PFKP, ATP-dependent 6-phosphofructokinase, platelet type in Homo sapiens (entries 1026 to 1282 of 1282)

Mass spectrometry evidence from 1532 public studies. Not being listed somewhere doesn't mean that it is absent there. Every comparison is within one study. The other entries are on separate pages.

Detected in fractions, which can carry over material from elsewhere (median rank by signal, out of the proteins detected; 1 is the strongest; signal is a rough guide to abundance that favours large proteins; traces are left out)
* pancreatic cancer cell lines, nucleus — rank 680 of 2800 (1 study)
* brain, extracellular vesicles — rank 630 of 2400 (2 studies, 320 to 950)
* HT-29 cells, culture medium — rank 600 of 2200 (1 study)
* NLF cells, plasma membrane — rank 860 of 4300 (1 study)
* SH-SY5Y cells, mitochondria — rank 710 of 3000 (1 study)
* pancreatic stellate cells, culture medium — rank 600 of 2100 (1 study)
* HEK293 cells, exported nanoparticle-condensate complexes — rank 670 of 2500 (1 study)
* glioblastoma cells, culture medium — rank 640 of 2300 (1 study)
* NCI-H358 cells in decellularized lung scaffold, extracellular matrix extract (Homo sapiens with Rattus norvegicus) — rank 760 of 3000 (1 study)
* amniotic fluid, extracellular vesicles — rank 910 of 4100 (2 studies, 820 to 990)
* ASC52telo cells, extracellular vesicles — rank 910 of 3700 (1 study)
* KBM-7 cells, chromatin — rank 850 of 3200 (1 study)
* MDA-MB-231 cells, nucleus — rank 1000 of 4600 (1 study)
* foreskin fibroblasts, cytoplasm — rank 1200 of 5900 (1 study)
* SK-N-AS cells, plasma membrane — rank 1000 of 4400 (1 study)
* pancreatic ductal adenocarcinoma cells, secretome — rank 870 of 3100 (1 study)
* iPSC-derived motor neurons, synaptosomes — rank 980 of 3300 (1 study)
* fibroblasts, nucleus (Homo sapiens with Murine respirovirus) — rank 1400 of 6600 (1 study)
* BEAS-2B cells, nucleus — rank 1000 of 3600 (1 study)
* metastatic melanoma tissue, extracellular vesicles — rank 1400 of 6000 (1 study)
* LS1034 cells, culture medium — rank 1400 of 5700 (1 study)
* fibroblasts, nucleus — rank 1500 of 6600 (1 study)
* retinal pigment epithelium, mitochondria-enriched fraction — rank 1200 of 4100 (1 study)
* MDA-MB-231 cells, membranes — rank 1200 of 4300 (1 study)
* SH-SY5Y cells, plasma membrane — rank 1400 of 4600 (1 study)
* HEK293 cells, mitochondria — rank 1500 of 5600 (2 studies, 1100 to 1900)
* HEK293T cells, microsomes — rank 1600 of 6400 (1 study)

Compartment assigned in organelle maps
* cytosol — U2OS cells, HFFF2 cells, HEK293 cells, iNeurons, HaCaT cells, A549 cells
* cytoplasm — MRC-5 cells, fibroblasts, liver, HCT116 cells
* dense cytosol — MRC-5 cells, fibroblasts

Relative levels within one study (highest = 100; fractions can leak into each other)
* kidney cancer cell lines 100, thyroid cancer cells 54, stomach cancer cell lines 40, urinary tract cancer cells 38, down to liver cancer cell lines 9
* RERF-LC-KJ cells 100, ABC-1 cells 72, PC-3 cells 23
* MDA-MB-157 cells 100, HCC1143 cells 78, HCC38 cells 75, MCF7 cells 68, down to HCC1419 cells 30
* MDA-MB-231 cells 100, BT-549 cells 85, HCC1599 cells 74, MDA-MB-468 cells 63, down to SUM185PE cells 41
* induced pluripotent stem cells 100, cortical neurons 29, neural progenitor cells 16
* liver sinusoidal endothelial cells 100, hepatic stellate cells 78, Kupffer cells 4, hepatocytes 1
* HT-29 cells 100, induced pluripotent stem cells 79, RKO cells 41
* Caki-2 cells 100, A-498 cells 51, ACHN cells 44, ECRF24 cells 43, down to Caki-1 cells 37
* KOPN-8 cells cell surface 100, BEL-1 cells cell surface 63, BV-173 cells cell surface 53, TOM-1 cells cell surface 51, down to RS4;11 cells cell surface 28
* U-937 cells 100, KG-1a cells 92, OCI-AML5 cells 90, HEL92.1.7 cells 86, down to PL-21 cells 10
* RPMI-7951 cells 100, SK-MEL-1 cells 91, SK-MEL-3 cells 82, SH-4 cells 82, down to A375 cells 49
* MOLT-17 cells 100, A3 cells 88, COG-LL-332h cells 87, Jurkat cells 84, down to COG-LL-394h cells 19
* COR-L24 cells 100, SU.86.86 cells 29, KYSE-270 cells 22, TT cells 16
* AsPC-1 cells 100, Hs 766T cells 47, PL45 cells 33, MIA PaCa-2 cells 23
* PNT2 cells membranes 100, Caco-2 cells membranes 85, SK-BR-3 cells membranes 6
* HFE cells 100, MKN cells 59, NUGC cells 43
* HUVEC 100, iPSC-derived endothelial cells 43, induced pluripotent stem cells 13
* SK-N-AS cells 100, Jurkat cells 78, CAL-33 cells 70, HEK293T cells 23
* adipocytes 100, stromal vascular fraction 59, white adipose tissue 26
* RPE1 cells 100, HCT116 cells 90, U2OS cells 25, HEK293T cells 17
* HLF cells 100, SNU-387 cells 79, HLE cells 73, HuH-6 cells 60, down to Hep3B cells 1
* NCI-H2030 cells 100, SK-MEL-147 cells 65, LPS141 cells 62, MCF7 cells 59, down to K562 cells 22
* H929 cells extracellular vesicles 100, U266 cells extracellular vesicles 70, MM.1S cells extracellular vesicles 26
* SW1990 cells 100, AsPC-1 cells 66, PANC-1 cells 51, Panc 10.05 cells 50, down to MIA PaCa-2 cells 33
* A549 cells 100, GAMG cells 71, Jurkat cells 59, MCF7 cells 48, down to HepG2 cells 7
* HLF cells 100, SNU-387 cells 79, HLE cells 73, Huh-6 cells 60, down to Hep3B cells 1
* astrocytes membranes 100, GIN28 cells membranes 76, GIN8 cells membranes 57, GIN31 cells membranes 37
* SK-OV-3 cells 100, ES-2 cells 70, OVSAHO cells 52, JHOC-5 cells 42, down to NIH:OVCAR-3 cells 6
* fractions of neural stem cells: cytosol 100, whole 90, nucleus 37
* fractions of MDA-MB-231 cells: small extracellular vesicles 100, motile vesicles 64, blebbisomes 55, large extracellular vesicles 29

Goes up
* 3D intestinal tissue model of human colon | Entamoeba histolytica infection vs uninfected | 2-fold (n=3)
* BRAF-inhibitor-resistant human A375R melanoma cells selected with PLX4032 | CR-1-31-B (10 nM, 36 h) vs DMSO | 1.5-fold (n=4)
* extracellular vesicles isolated from human amniotic fluid | term vs second trimester gestation | 4.6-fold (n=6)
* primary B cells isolated from human peripheral blood and cultured | EBV infection (4 days) vs uninfected | 1.8-fold (n=3)
* primary B cells isolated from human peripheral blood and cultured | EBV infection (7 days) vs uninfected | 1.9-fold (n=3)
* primary B cells isolated from human peripheral blood and cultured | EBV infection (14 days) vs uninfected | 2.2-fold (n=3)
* primary B cells isolated from human peripheral blood and cultured | EBV infection (28 days) vs uninfected | 1.9-fold (n=3)
* human Calu-3 cells | SARS-CoV-2 infection (24 h) vs mock | 2.3-fold (n=3)
* differentiated epithelial cells of human colon organoids grown in vitro vs stem cells of human colon organoids grown in vitro | differentiated cells vs stem cells | 2.2-fold (n=3)
* conditioned medium of human DiFi colorectal cancer cells | 3D bioreactor vs 2D plate culture, exomeres | 19-fold (n=3)
* embryoid bodies differentiated from human HS980 embryonic stem cells vs human HS980 embryonic stem cells | embryoid body differentiation vs undifferentiated stem cells | 1.5-fold (n=3)
* human H9 embryonic stem cells grown on Matrigel after passage on mouse feeder fibroblasts | DAP5 shRNA knockdown vs non-targeting shRNA | 1.7-fold (n=4)
* microdissected parenchymal regions of pancreas from pancreatic ductal adenocarcinoma patients | neoplastic parenchyma vs histologically healthy acinar parenchyma | 1.6-fold (n=9)
* culture medium of human HaCaT keratinocytes | V8 protease (24 h) vs vehicle control | 2.7-fold (n=5)
* human HCC827 lung adenocarcinoma cells | gefitinib-resistant HCC827/GR vs parental HCC827 | 1.7-fold (n=3)
* crude chromatin fraction of human HEK293 cells | heat shock vs control | 2-fold (n=3)
* human HEK293 cells | MRPS27 knockout vs wild type | 1.6-fold (n=4)
* human HEK293 cells | MRPS31 knockout vs wild type | 1.9-fold (n=4)
* mitochondria isolated from human HEK293 cells | GTPBP8 knockout vs wild type | 2-fold (n=3)
* human HEK293 cells | ATP5F1B knockout vs wild type | 1.5-fold (n=3)
* human HEK293 cells | SDHA knockout vs control | 1.7-fold (n=3)
* human HEK293 wild-type cells | hypoxia (1% O2, 1 week) vs normoxia (21% O2) | 1.8-fold (n=3)
* human HEK293T cells | DMAC1 knockout vs wild type | 1.8-fold (n=3)
* human HEK293T cells | NDUFA8 knockout vs wild type | 1.9-fold (n=3)
* human HEK293T cells | NDUFAF4 knockout vs wild type | 1.6-fold (n=3)
* human HEK293T cells | NDUFB3 knockout vs wild type | 1.7-fold (n=3)
* human HEK293T cells | NDUFB10 knockout vs wild type | 1.8-fold (n=3)
* AIFM1 complex size-exclusion fractions (100-200 kDa) of lysates from human HEK293T cells | AIFM1 knockout vs wild type | 1.6-fold (n=4)
* human HEK293T cells | MG132 vs DMSO in cysteine-free medium | 2-fold (n=4)
* CD34-positive hematopoietic stem cells from mobilized peripheral blood of healthy donors, expanded in vitro | 14 days on 2D polystyrene vs day 0 | 1.6-fold (n=4)
* CD34-positive hematopoietic stem cells from mobilized peripheral blood of healthy donors, expanded in vitro | 14 days on 3D PDMS scaffolds vs day 0 | 1.8-fold (n=4)
* human induced pluripotent stem cells undergoing hepatogenic differentiation | day 12 of hepatogenic differentiation vs day 0 undifferentiated | 1.9-fold (n=4)
* 3D spheroids of primary human hepatocytes | serum-free substitute vs fetal bovine serum at seeding, 1 week culture | 2.6-fold (n=4)
* 3D spheroids of primary human hepatocytes | serum-free substitute vs fetal bovine serum at seeding, 2 weeks culture | 1.8-fold (n=4)
* human HepG2 cells | PRMT6 knockout vs none, both in JMJD5 knockout cells | 1.7-fold (n=3)
* human HL-60 clone 15 cells | sodium butyrate plus IL-5 (5 days) vs undifferentiated | 1.6-fold (n=4)
* induced hepatocytes differentiated from human iPSCs in culture vs human induced pluripotent stem cells | induced hepatocytes vs iPSCs, both control | 1.9-fold (n=5)
* human iPSC-derived NGN2-induced glial-free excitatory neurons (igNeurons) differentiated from iPSCs | day 40 neurons vs undifferentiated iPSCs | 3.8-fold (n=3)
* human H9 embryonic stem cell-derived induced neurons at day 20 of differentiation | ATG12 knockout vs wild type | 1.4-fold (n=4)
* human iPSC-derived cardiomyocytes | day 60 vs day 5 of maturation, wild type | 19-fold (n=3)
* human iPSC-derived cardiomyocytes | day 60 vs day 5 of maturation, cTnC D65A mutant | 15-fold (n=3)
* human iPSC-derived endothelial cells vs human induced pluripotent stem cells | iPSC-derived endothelial cells (day 21) vs undifferentiated iPSCs | 3.3-fold (n=3)
* macrophages differentiated from human induced pluripotent stem cells | IL-4 (48 h) vs untreated | 2.9-fold (n=3)
* lysosomes isolated by Lyso-IP from human K562 CRISPRi cells (total lysosomal extract) | ATP6V1E1 knockdown vs non-targeting control | 1.5-fold (n=3)
* liver tissue from patients with hepatocellular carcinoma | hepatocellular carcinoma tumor vs adjacent non-tumor tissue | 2.2-fold (n=124)
* formalin-fixed paraffin-embedded liver tissue from patients with hepatocellular carcinoma | lymphocyte-rich hepatocellular carcinoma vs adjacent normal tissue | 4.2-fold (n=13)
* lung tissue of non-small cell lung cancer patients | lung tumor vs normal tumor-adjacent tissue | 1.6-fold (n=25)
* membrane proteins from human lung adenocarcinoma cell lines | CL1-5 cell line vs CL1-0 cell line | 1.9-fold (n=3)
* airway cells laser-microdissected from human lung tissue sections | fibrotic honeycomb airways vs non-fibrotic control airways | 3.1-fold (n=6)
* airway cells laser-microdissected from human lung tissue sections | fibrotic honeycomb airways vs fibrotic uninvolved airways | 1.7-fold (n=10)
* monocyte-derived myeloid cells from healthy human blood donors vs monocytes from healthy human blood donors | M1 macrophages vs monocytes | 3.4-fold (n=3)
* monocyte-derived myeloid cells from healthy human blood donors vs monocytes from healthy human blood donors | M2 macrophages vs monocytes | 2.8-fold (n=3)
* human MDA-MB-231 triple-negative breast cancer cells | cisplatin-resistant vs cisplatin-sensitive | 1.6-fold (n=3)
* human MDA-MB-231 breast cancer cells | Melbourne Medium vs conventional DMEM, both in 2D culture | 1.6-fold (n=4)
* human MDA-MB-231 breast cancer cells vs human MCF-10A breast epithelial cells | MDA-MB-231 triple-negative breast cancer cells vs non-tumorigenic MCF-10A cells | 1.7-fold (n=9)
* surface proteins of human monocyte-derived macrophages differentiated in culture from CD14+ blood monocytes | interferon gamma (M1 polarisation) vs M-CSF-only control | 1.8-fold (n=2)
* surface proteins of human monocyte-derived macrophages differentiated in culture from CD14+ blood monocytes | interleukin-4 (M2a polarisation) vs M-CSF-only control | 3.1-fold (n=2)
* in vitro polarized macrophages derived from blood monocytes of healthy donors | M1 polarization (LPS + IFN-gamma) vs M2 polarization (IL-4 + IL-13) | 1.7-fold (n=3)
* formalin-fixed paraffin-embedded pancreas tissue from people | acinar cell carcinoma vs normal | 3.4-fold (n=9)
* formalin-fixed paraffin-embedded pancreas tissue from people | pancreatoblastoma vs normal | 2.5-fold (n=9)
* formalin-fixed paraffin-embedded pancreas tissue from people | pancreatic ductal adenocarcinoma vs normal | 22-fold (n=9)
* human RD embryonal rhabdomyosarcoma cells | STAU1 knockdown vs control | 1.6-fold (n=3)
* in vitro differentiated human SGBS adipocytes | 10 µM TBBPA vs DMSO (8 days) | 2.1-fold (n=4)
* human SH-SY5Y neuroblastoma cells | FT671 vs DMSO, undifferentiated | 1.8-fold (n=3)
* human SH-SY5Y neuroblastoma cells | retinoic acid then retinoic acid plus TPA in 10% FBS for 6 days vs undifferentiated | 1.5-fold (n=3)
* human SW1222 colorectal cancer cells | hypoxia vs normoxia, both at pH 7.4 | 2-fold (n=3)
* human SW1222 colorectal cancer cells | hypoxia vs normoxia, both at pH 6.4 | 2.2-fold (n=3)
* human SW620 colorectal adenocarcinoma cells vs human SW480 colorectal adenocarcinoma cells | SW620 vs SW480 cells | 1.4-fold (n=3)
* syncytiotrophoblasts differentiated in culture from human trophoblast stem cells | BAP1 overexpression vs control, after syncytiotrophoblast differentiation | 1.6-fold (n=3)
* PMA-differentiated human THP-1 macrophages | M2-like polarization (IL-4 + IL-13) vs M0 macrophages | 1.8-fold (n=3)
* extracellular vesicles from human U266 multiple myeloma cells vs extracellular vesicles from human MM.1s multiple myeloma cells | U266 EVs vs MM.1s EVs | 2.7-fold (n=3)

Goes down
* human 22Rv1 prostate cancer cells vs human RWPE-1 benign prostate epithelial cells | 22Rv1 prostate cancer cells vs benign RWPE-1 cells, both in MEM | 8.1-fold (n=3)
* human ASC/TERT1 adipose-derived mesenchymal stem cells carrying a control shRNA vector | osteogenic induction for 14 days vs growth medium (day 0), control shRNA cells | 1.9-fold (n=3)
* primary human brain astrocytes cultured from healthy cortical tissue | HIV-1 and SARS-CoV-2 co-infection vs mock | 1.4-fold (n=3)
* brain tissue from human donors | c9+FTLD-TDP vs healthy control | 2.3-fold (n=10)
* human CHLA-10 Ewing sarcoma cells with doxycycline-inducible EWSR1-FLI1 shRNA | doxycycline-induced EWSR1-FLI1 knockdown vs untreated | 1.7-fold (n=3)
* human CHLA-25 Ewing sarcoma cells with doxycycline-inducible EWSR1-ERG shRNA | doxycycline-induced EWSR1-ERG knockdown vs untreated | 1.5-fold (n=3)
* normal human dermal fibroblasts cultured in vitro | conversion into adipocyte-like cells vs non-converted fibroblasts | 1.9-fold (n=6)
* human neural stem cells differentiated in culture for 14 days vs human neural stem cells in culture | 14 days of differentiation (PBS) vs undifferentiated | 2.5-fold (n=3)
* human neocortex-derived neuroepithelial stem cell cultures | 30 days of differentiation vs undifferentiated stem cells | 8.1-fold (n=3)
* human neocortex-derived neuroepithelial stem cell cultures | 60 days of differentiation vs undifferentiated stem cells | 13-fold (n=3)
* human neocortex-derived neuroepithelial stem cell cultures | 90 days of differentiation vs undifferentiated stem cells | 14-fold (n=3)
* human neocortex-derived neuroepithelial stem cell cultures | 120 days of differentiation vs undifferentiated stem cells | 24-fold (n=2)
* adipocytes differentiated in culture from stromal vascular fraction cells of human subcutaneous adipose tissue | rosiglitazone vs solvent control | 1.5-fold (n=7)
* esophageal biopsies from humans | Barrett's esophagus vs normal esophagus | 2.4-fold (n=5)
* human EW-22 Ewing sarcoma cells with doxycycline-inducible EWSR1-FLI1 shRNA | doxycycline-induced EWSR1-FLI1 knockdown vs untreated | 1.7-fold (n=3)
* human EW-3 Ewing sarcoma cells with doxycycline-inducible EWSR1-ERG shRNA | doxycycline-induced EWSR1-ERG knockdown vs untreated | 1.5-fold (n=3)
* frontal cortex tissue homogenates from human donors | cerebral amyloid angiopathy vs non-demented controls (Braak 0-3) | 1.5-fold (n=5)
* human HEK293T cells | chronic heat stress 39 °C for 1 day vs 37 °C, wild type | 1.8-fold (n=3)
* human hematopoietic stem cells cultured ex vivo | day 11 vs day 7 of culture | 2.7-fold (n=4)
* human HFFF-TERT fibroblasts | MG132 (from 2 h after infection) vs no MG132, in vaccinia virus infection at 12 h | 1.3-fold (n=3)
* human HMC3 microglial cells | narciclasine (24 h) vs DMSO | 1.5-fold (n=3)
* human HMC3 microglial cells | Torin2 (24 h) vs DMSO | 1.5-fold (n=3)
* secreted proteins in serum-free conditioned medium of human HS-5 bone marrow stromal cells | LYN knockout vs wild type | quantified only in LYN WT (n=3)
* H9 human embryonic stem cells differentiating into induced neurons by NGN2 induction | day 2 vs day 0 of neuronal differentiation | 1.6-fold (n=2)
* H9 human embryonic stem cells differentiating into induced neurons by NGN2 induction | day 4 vs day 0 of neuronal differentiation | 2.5-fold (n=2)
* H9 human embryonic stem cells differentiating into induced neurons by NGN2 induction | day 6 vs day 0 of neuronal differentiation | 3.7-fold (n=2)
* H9 human embryonic stem cells differentiating into induced neurons by NGN2 induction | day 8 vs day 0 of neuronal differentiation | 4.8-fold (n=2); this study has 2 more such comparisons
* human induced pluripotent stem cells 201B7 vs human dermal fibroblasts HDF1388 in culture | iPSC 201B7 vs parental dermal fibroblasts | 1.6-fold (n=3)
* infrarenal abdominal aorta tissue from human adults | aneurysm tissue without thrombus vs control aorta | 2.6-fold (n=5)
* macrophages differentiated from human induced pluripotent stem cells | IFNγ plus LPS vs IL-4 (48 h) | 2.1-fold (n=3)
* human KOLF2.1J iPSCs differentiated into neurons in culture | day 3 of neuronal differentiation vs undifferentiated iPSCs | 1.6-fold (n=5)
* human KOLF2.1J iPSCs differentiated into neurons in culture | day 7 of neuronal differentiation vs undifferentiated iPSCs | 2.9-fold (n=5)
* human KOLF2.1J iPSCs differentiated into neurons in culture | day 10 of neuronal differentiation vs undifferentiated iPSCs | 4.1-fold (n=5)
* human KOLF2.1J iPSCs differentiated into neurons in culture | day 14 of neuronal differentiation vs undifferentiated iPSCs | 4.3-fold (n=5)
* human KOLF2.1J iPSCs differentiated into neurons in culture | day 21 of neuronal differentiation vs undifferentiated iPSCs | 2.7-fold (n=5)
* human NGN3-inducible iPSC-derived neurons (NGN3m line) differentiated in culture | day 5 vs day 0 of doxycycline-induced NGN3 differentiation | 2.3-fold (n=3)
* human NGN3-inducible iPSC-derived neurons (NGN3m line) differentiated in culture | day 5 vs day 3 of doxycycline-induced NGN3 differentiation | 1.8-fold (n=3)
* human Ff-I01 iPSCs differentiated into hepatocyte-like cells in 2D culture | day 7 of differentiation vs day 0 iPSCs | 2.8-fold (n=3)
* human Ff-I01 iPSCs differentiated into hepatocyte-like cells in 2D culture | day 9 of differentiation vs day 0 iPSCs | 3.1-fold (n=3)
* human Ff-I01 iPSCs differentiated into hepatocyte-like cells in 2D culture | day 11 of differentiation vs day 0 iPSCs | 3-fold (n=3)
* human Ff-I01 iPSCs differentiated into hepatocyte-like cells in 2D culture | day 13 of differentiation vs day 0 iPSCs | 2.9-fold (n=3); this study has 2 more such comparisons
* immortalized human KM155C25 skeletal muscle satellite cells | differentiation day 2 (48 h) vs proliferating myoblasts (day -1) | 1.4-fold (n=3)
* immortalized human KM155C25 skeletal muscle satellite cells | differentiation day 3 (72 h) vs proliferating myoblasts (day -1) | 1.6-fold (n=3)
* immortalized human KM155C25 skeletal muscle satellite cells | differentiation day 4 (96 h) vs proliferating myoblasts (day -1) | 1.7-fold (n=3)
* human LNCaP prostate cancer cells grown as 3D organoids in matrix | bicalutamide-resistant vs parental | 1.9-fold (n=4)
* human LNCaP prostate cancer cells grown as 3D organoids in matrix | apalutamide-resistant vs parental | 1.7-fold (n=4)
* human LNCaP prostate cancer cells vs human RWPE-1 benign prostate epithelial cells | LNCaP prostate cancer cells vs benign RWPE-1 cells, both in MEM | 1.9-fold (n=3)
* human LUHMES cells differentiated towards neurons in culture | day 15 of differentiation vs day 0, wild type | 2.7-fold (n=3)
* human MCF-7 breast cancer cells FACS-sorted from 3D spheroids | co-culture with neural progenitor cells vs spheroids alone | 1.5-fold (n=4)
* monocyte-derived myeloid cells from healthy human blood donors | CAF-induced MDSC vs immature dendritic cells | 2.4-fold (n=3)
* primary human myotubes differentiated in culture from skeletal muscle myoblasts in serum-free medium | day 10 vs day 1 of differentiation, without IGF1 | 2.7-fold (n=4)
* primary human myotubes differentiated in culture from skeletal muscle myoblasts in serum-free medium | day 10 vs day 1 of differentiation, with IGF1 | 2.9-fold (n=4)
* neural progenitor cells differentiated from human induced pluripotent stem cells vs human induced pluripotent stem cells | neural progenitor cells vs pluripotent stem cells | 6-fold (n=6)
* human OE33 oesophageal adenocarcinoma cells | radioresistant OE33R vs parental radiosensitive OE33P | 1.8-fold (n=4)
* human PaTu-8902 pancreatic cancer cells | 5 uM brequinar (24 h) vs DMSO | 1.5-fold (n=3)
* human PaTu-8902 pancreatic cancer cells | 500 nM brequinar (7 days) vs DMSO | 1.8-fold (n=3)
* human PaTu-8902 pancreatic cancer cells | 5 uM brequinar (7 days) vs DMSO | 1.8-fold (n=3)
* human ReNcell neural stem cells differentiated into neurons | day 3 vs day 0 of neuronal induction, 2D culture | 1.3-fold (n=2)
* human ReNcell neural stem cells differentiated into neurons | day 8 vs day 0 of neuronal induction, 2D culture | 1.5-fold (n=2)
* human ReNcell neural stem cells differentiated into neurons | day 18 vs day 0 of neuronal induction, 2D culture | 1.6-fold (n=2)
* in vitro differentiated human SGBS adipocytes | rosiglitazone vs DMSO (8 days) | 1.5-fold (n=3)
* human SH-SY5Y neuroblastoma cells | differentiated vs undifferentiated, wild type | 2.5-fold (n=3)
* human SK-ES-1 Ewing sarcoma cells with doxycycline-inducible EWSR1-FLI1 shRNA | doxycycline-induced EWSR1-FLI1 knockdown vs untreated | 1.6-fold (n=3)
* human SKOV3-IP1 ovarian cancer cells | 500 nM decitabine vs untreated | 1.9-fold (n=3)
* sonicate fluid from arthroplasty components removed at revision surgery from people | periprosthetic joint infection vs non-infectious arthroplasty failure | 3.3-fold (n=24)
* human pluripotent stem cells differentiating into cerebral organoids | 8 days vs 0 min of differentiation | 1.5-fold (n=4)
* human SW620 colorectal cancer cells | oxaliplatin vs untreated, both with scramble siRNA | 3.6-fold (n=3)
* human SW620 colorectal cancer cells | oxaliplatin vs untreated, both with OGT knockdown | 2.3-fold (n=3)
* PMA-differentiated human THP-1 macrophages vs human THP-1 cells | PMA-differentiated M0 macrophages vs undifferentiated THP-1 monocytes | 1.5-fold (n=3)
* human WaGa Merkel cell carcinoma cells | TA shRNA knockdown vs no knockdown, both with doxycycline for 9 days | 1.6-fold (n=3)

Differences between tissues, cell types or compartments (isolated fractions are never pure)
* Homo sapiens ascites | EV-rich SEC fraction vs bulk protein SEC fraction | 2.3-fold higher (n=12)
* extracellular vesicles isolated by density gradient from postmortem brain tissue of individuals with Alzheimer's disease | density fraction 4 (endo-lysosomal-enriched EVs) vs fraction 1 (plasma membrane-enriched EVs) | 3.2-fold higher (n=8)
* extracellular vesicles isolated by density gradient from postmortem brain tissue of individuals with Alzheimer's disease | density fraction 8 vs fraction 1 | 4.9-fold higher (n=5)
* Homo sapiens CD4+ T cells | nucleus vs cytosol, resting cells | 4.5-fold lower (n=3)
* Homo sapiens CD4+ T cells | membrane/organelle fraction vs cytosol, resting cells | 3.1-fold lower (n=3)
* cortical brain tissue of healthy adult humans | isolated cerebral vessels vs bulk cortical tissue | 4.9-fold lower (n=4)
* Homo sapiens cultured cells | nucleus vs cytoplasm in mock-infected cells | 8.3-fold lower (n=4)
* conditioned medium of human DiFi colorectal cancer cells | exomeres vs extracellular vesicle pellet, 2D culture | 13-fold lower (n=3)
* conditioned medium of human DiFi colorectal cancer cells | supermeres vs extracellular vesicle pellet, 2D culture | quantified only in EV pellet 2D (n=3)
* conditioned medium of human DiFi colorectal cancer cells | supermeres vs extracellular vesicle pellet, 3D culture | quantified only in EV pellet 3D (n=3)
* Homo sapiens | foreskin fibroblasts vs H9 embryonic stem cells | 1.5-fold higher (n=3)
* Homo sapiens foreskin fibroblasts | nuclear vs cytoplasmic fraction, mock-infected | 4.4-fold lower (n=3)
* Homo sapiens | HCT116 vs HCT15 cells, both with BSA vehicle | 1.9-fold higher (n=6)
* Homo sapiens HEK293F cells | nuclear fraction vs cytoplasmic fraction | 14-fold lower (n=4)
* Homo sapiens | hepatic stellate cells vs hepatocytes | 130-fold higher (n=3)
* Homo sapiens | HepG2 cells vs PH5CH hepatocytes | 28-fold lower (n=3)
* Homo sapiens | HUVECs vs iPSCs | 6.3-fold higher (n=3)
* Homo sapiens iPSC-derived cortical neurons | neurites vs somata, wild-type ZNF804A | 2-fold higher (n=5)
* Homo sapiens | KURAMOCHI vs OVSAHO cells | 2.1-fold lower (n=6)
* Homo sapiens | KURAMOCHI vs NIHOVCAR3 cells | 4-fold higher (n=6)
* Homo sapiens | liver sinusoidal endothelial cells vs hepatocytes | 160-fold higher (n=3)
* Homo sapiens | MCF-7 vs HEK293 cells | 1.7-fold higher (n=3)
* Homo sapiens | monocytes vs CD8+ T cells | 2.5-fold lower (n=4)
* human neural stem cells | nucleus vs whole cell input | 2.1-fold lower (n=4)
* human neural stem cells | nucleus vs cytosol | 2.6-fold lower (n=4)
* Homo sapiens | hSYN1::dTomato+ neurons vs SOX2::EGFP+ progenitors at day 60 | 1.4-fold lower (n=3)
* Homo sapiens | hSYN1::dTomato+ neurons vs SOX2::EGFP+ progenitors at day 90 | 1.6-fold lower (n=3)
* Homo sapiens | ductal organoids vs exocrine tissue | 20-fold higher (n=2)
* Homo sapiens | islets vs exocrine tissue, non-pregnant | 2.1-fold higher (n=6)
* Homo sapiens prefrontal cortex | large EVs vs small EVs, both from non-demented controls | 4.7-fold higher (n=3, technical repeats)
* Homo sapiens | regulatory T cells vs conventional CD4+ T cells | 1.6-fold higher (n=3)
* Homo sapiens | RKO cells vs iPSCs | 1.9-fold lower (n=3)
* formalin-fixed paraffin-embedded mid-gestation human fetal brain tissue (14-16 gestational weeks) | spinal cord vs cerebral cortex | 3-fold higher (n=6)
* human SW480 colorectal cancer cells | small membrane-bound remnants vs cell lysate | 2.1-fold higher (n=3)
* human SW620 colorectal cancer cells | large extracellular vesicles vs cell lysate | 1.5-fold higher (n=3)
* human SW620 colorectal cancer cells | small membrane-bound remnants vs cell lysate | 2.4-fold higher (n=3)
* Homo sapiens | whole adipose tissue vs stromal vascular fraction | 1.9-fold lower (n=7)

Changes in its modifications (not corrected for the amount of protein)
* K156 acetylation (Q01813): human HAP1 cells | HDAC3 knockout with catalytically inactive HDAC3 vs wild type | 1.5-fold lower (n=3)
* K289 ubiquitylation (GlyGly on lysine) (Q01813): left atrial appendage tissue of patients undergoing cardiac valve surgery | atrial fibrillation vs sinus rhythm | 1.6-fold lower (n=3)
* K574 acetylation (Q01813): human HAP1 cells | HDAC3 knockout with catalytically inactive HDAC3 vs wild type | 1.6-fold lower (n=3)
* K625 acetylation (Q01813): human HAP1 cells | HDAC3 knockout with catalytically inactive HDAC3 vs wild type | 1.4-fold lower (n=3)
* K688 acetylation (Q01813): human HAP1 cells | HDAC3 knockout with catalytically inactive HDAC3 vs wild type | 1.4-fold lower (n=3)
* K700 acetylation (Q01813): human HAP1 cells | HDAC3 knockout with catalytically inactive HDAC3 vs wild type | 1.5-fold lower (n=3)
* K724 acetylation (Q01813): human HAP1 cells | HDAC3 knockout with catalytically inactive HDAC3 vs wild type | 1.4-fold lower (n=3)
* K736 acetylation (Q01813): human HAP1 cells | HDAC3 knockout with catalytically inactive HDAC3 vs wild type | 1.6-fold lower (n=3)
* S386 phosphorylation (Q01813): human 5637 bladder cancer cells | hypoxia and glucose deprivation vs normoxia and glucose-replete | 2.7-fold higher (n=3)
* S386 phosphorylation (Q01813): human HMEC-1 microvascular endothelial cells | cardiac progenitor cell EVs (30 min) vs PBS | 1.5-fold lower (n=3)
* S386 phosphorylation (Q01813): human HMEC-1 microvascular endothelial cells | calcium ionophore-derived EVs (30 min) vs PBS | 1.7-fold higher (n=3)
* S386 phosphorylation (Q01813): human Jurkat T cells | activation for 15 min vs unstimulated | 1.6-fold lower (n=3)
* S386 phosphorylation (Q01813): human Jurkat T cells | activation for 6 h vs unstimulated | 2.7-fold lower (n=3)
* S386 phosphorylation (Q01813): human MM.1S multiple myeloma cells | 18 nM carfilzomib (24 h) vs DMSO | 3.8-fold higher (n=3)
* S386 phosphorylation (Q01813): human RPE1 epithelial cells | DYRK1B-SFB overexpression (doxycycline, 36 h) vs DYRK1B control line | 1.5-fold higher (n=2)
* S386 phosphorylation (Q01813): differentiated human SGBS adipocytes at day 12 | 2 µM rosiglitazone vs solvent control | 1.7-fold higher (n=4)
* S386 phosphorylation (Q01813): differentiated human SGBS adipocytes at day 12 vs human SGBS preadipocytes | differentiated adipocytes (solvent) vs preadipocytes | 25-fold lower (n=4)
* S386 phosphorylation (Q01813): human U251 glioblastoma cells carrying doxycycline-inducible shRNA | DYRK1A knockdown (doxycycline 72 h) vs same cells without doxycycline | 2.1-fold lower (n=4)
* S783 phosphorylation (Q01813): human retinal pigment epithelial cells | okadaic acid vs untreated | 2.1-fold higher (n=3)